Neurospora crassa Uncharacterized protein (NCU06265)

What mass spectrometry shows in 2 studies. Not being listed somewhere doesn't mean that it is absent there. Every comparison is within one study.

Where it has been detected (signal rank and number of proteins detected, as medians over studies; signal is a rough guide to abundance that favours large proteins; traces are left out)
conidia; no. 12 of 3600 (1 study)
mycelium; no. 340 of 3600 (1 study)
cultured cells; no. 790 of 3600 (1 study)